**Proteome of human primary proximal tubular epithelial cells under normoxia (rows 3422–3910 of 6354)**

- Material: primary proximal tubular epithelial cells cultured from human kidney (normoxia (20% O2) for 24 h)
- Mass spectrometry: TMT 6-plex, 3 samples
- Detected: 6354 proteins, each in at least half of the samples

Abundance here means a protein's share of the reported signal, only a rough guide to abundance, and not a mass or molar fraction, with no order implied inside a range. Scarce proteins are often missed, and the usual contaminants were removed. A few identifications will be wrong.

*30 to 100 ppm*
- AACS
- ABCF3
- ABHD14B
- ABHD6
- ACVR1B
- ADGRL2
- ADPRS
- AGFG1
- AIG1
- ALDH16A1
- ALDH1A1
- ALG11
- AMFR
- ANAPC7
- ANKRD28
- ANTXR1
- AP1S1
- AP3S1
- APPL2
- ARFGAP2
- ARFIP1
- ARHGEF40
- ARHGEF7
- ARID1A
- ARL10
- ARL3
- ARMC1
- ARMT1
- ARSB
- ATP11B
- ATP13A2
- ATP5B
- ATP6V1F
- ATP9B
- ATPAF2
- ATRAID
- ATXN10
- BAG6
- BAZ1A
- BAZ2B
- BMP2K
- BOK
- BROX
- BRPF1
- BTN2A1
- BTN3A2
- BYSL
- C3orf38
- C6orf120
- CAB39
- CAV2
- CD55
- CD58
- CD70
- CDK1
- CEP89
- CFI
- CGNL1
- CHIC2
- CHLSN
- CHMP2B
- CHMP5
- CHST9
- CHSY1
- CKB
- CLASP2
- CLIP2
- CNBP
- COPS3
- COPS6
- COPS7A
- COX11
- CPNE8
- CPSF4
- CRISPLD2
- CSTF2
- CTDSP1
- CTNNBL1
- CTSS
- CYP2S1
- DAGLB
- DCAKD
- DDAH2
- DDT
- DERL2
- DGKA
- DGUOK
- DHX36
- DIP2A
- DIS3
- DMTN
- DNAJC7
- DPY19L3
- DR1
- DSC2
- DUSP3
- DYNC1LI1
- EED
- EEFSEC
- EFL1
- EIF3K
- EML1
- ENO2
- EOGT
- EPB41
- EPCAM
- ESF1
- EXOC6B
- EXOC8
- FAF1
- FAM114A2
- FAM171A1
- FAM177A1
- FAM185A
- FAM98B
- FASTKD2
- FBXL2
- FCGRT
- FCHO2
- FGF2
- FIBP
- FMNL1
- FRK
- FXN
- FZD6
- GABARAPL1
- GCAT
- GCC1
- GET1
- GINM1
- GLRX5
- GMFB
- GMPPA
- GNA12
- GNG2
- GORASP1
- GPAM
- GPHN
- GPS1
- GRAMD2B
- GSDME
- GSK3B
- GYG1
- GYS1
- H3C15
- HDHD2
- HERC4
- HNRPLL
- HOMER3
- HOXB9
- HPS6
- HSD17B2
- HSD17B7
- HSPA4L
- HSPB8
- HSPBP1
- HTRA1
- HTT
- HYCC1
- ICMT
- IDI1
- IGDCC4
- IGSF8
- IMPA2
- INA
- INTS1
- INTS13
- IRGQ
- ITCH
- ITGB8
- ITM2C
- JUNB
- KBTBD11
- KDELR1
- KDM5B
- KIF12
- KIF4A
- LAMA1
- LAMTOR4
- LETMD1
- LIG3
- LMBRD1
- LSAMP
- LUZP1
- LYRM4
- MALSU1
- MANBAL
- MANEA
- MAP1A
- MAPK3
- MAPKAP1
- MARK3
- MAZ
- MBD1
- METTL13
- METTL15
- METTL17
- METTL7A
- MFSD10
- MGST2
- MICALL2
- MKRN2
- MMGT1
- MON2
- MPC1
- MPC2
- MPP2
- MPPE1
- MRPS33
- MRS2
- MSH6
- MTG2
- MTPN
- MUL1
- MYL9
- MYO9A
- NAA50
- NAGA
- NBEAL1
- NDUFB11
- NEK9
- NEO1
- NF1
- NFRKB
- NHERF1
- NHSL3
- NLE1
- NME4
- NMI
- NT5C
- NT5C3A
- NUP153
- NUP37
- PAK4
- PAPLN
- PAPSS1
- PARP9
- PARS2
- PCID2
- PCM1
- PCNT
- PDCD5
- PDE10A
- PDXDC1
- PEDS1
- PELO
- PEX12
- PEX19
- PFDN5
- PFN2
- PGAP4
- PHF2
- PITPNA
- PLAA
- PLCB3
- PLCD3
- PLEKHA2
- PLEKHG3
- PLS1
- PLXNA3
- POFUT1
- POLR1A
- POLR1E
- POLR2E
- POLRMT
- POMGNT1
- POMK
- POTEJ
- PPP1R12C
- PPP1R7
- PPP2R4
- PRC1
- PRKACA
- PRKAG2
- PRSS23
- PSMD7
- PSMD9
- PTGR1
- PTP4A2
- PTPRD
- PUM2
- PURA
- PURB
- PXMP2
- PYCARD
- RAB24
- RAB30
- RAB43
- RABGAP1
- RABL6
- RBFA
- RBFOX2
- RBM5
- REEP3
- RELA
- REPS1
- RFC1
- RFC3
- RFC4
- RGS20
- RHOF
- RNF121
- RNF128
- RNF5
- RPL36AL
- RRP36
- RSAD1
- RSL24D1
- RTF1
- RTKN
- RUNX2
- SACS
- SCAF1
- SCAMP2
- SCAP
- SCD
- SELT
- SEMA7A
- SENP3
- SEPT10
- SERINC5
- SF3B5
- SFSWAP
- SGTA
- SH3PXD2B
- SHC1
- SHMT1
- SLC14A1
- SLC17A5
- SLC25A32
- SLC25A35
- SLC27A3
- SLC2A3
- SLC35E1
- SLC35F5
- SLFN5
- SMAD3
- SMNDC1
- SNX29
- SPEN
- SPG21
- SPNS1
- SPOCK1
- SPP1
- SREBF1
- SRSF4
- STIM2
- SUMO3
- SVIP
- SYAP1
- SYNPO
- TAPT1
- TBC1D15
- TBC1D20
- TBC1D23
- TBCE
- TFCP2
- TGFBR1
- TGFBR2
- TIMM17B
- TIMM8B
- TIPRL
- TLR2
- TM7SF3
- TMEM127
- TMEM201
- TMEM208
- TMEM223
- TMEM256
- TMEM260
- TMEM51
- TMEM9
- TMEM94
- TMEM97
- TMSB4X
- TPBG
- TPD52L1
- TPRG1L
- TRIM26
- TRIM5
- TRIP10
- TRMT5
- TRMT6
- TRMT61B
- TRMU
- TSPAN4
- TUBG1
- TUBGCP3
- TVP23C
- TXNDC9
- UBA3
- UBAC2
- UBASH3B
- UBE2G2
- UBE2J1
- UBE2K
- UBE3C
- UBQLN2
- UBTD1
- UBXN6
- UFD1
- UNC93B1
- VIPAS39
- VMA21
- VPS25
- VPS26B
- VPS33A
- VPS36
- VPS41
- VPS4B
- WASH2P
- WDR5
- WDR81
- WIPF2
- WIPI2
- YIF1A
- ZBTB38
- ZC3HC1
- ZDHHC20
- ZDHHC5
- ZMYM3
- ZMYND11
- ZNF384
- ZNF629
- ZNF687

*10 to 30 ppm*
- ADAM15
- AP1S3
- ATP8B1
- B9D1
- CARHSP1
- CENPC
- CHCHD2
- CKLF
- COMTD1
- COPS8
- CTHRC1
- EFHD1
- EXOSC7
- FADS3
- FKBP15
- FTO
- FYN
- GNB4
- GNG10
- GTF3C4
- INPP5K
- INTS3
- JMY
- LDLRAP1
- MAP4K5
- METTL8
- MFSD11
- MRPS14
- MSRA
- MT-ND1
- MTFR1L
- NDUFB1
- PAX8
- PAXX
- PIP4K2A
- PNPLA4
- PPP2R5D
- PROCR
- PRODH
- PSME3
- PUSL1
- RAVER1
- REEP6
- RFC2
- RNF170
- RPL22L1
- SEMA5A
- SF3B4
- SFXN4
- SNX12
- SPOUT1
- SUMO1
- TBC1D5
- TCEAL4
- TIMM10B
- TMEM135
- TMEM41B
- TMEM68
- UBFD1
- UGCG
- UNG
- UROD
- YIPF4
- ZC3H15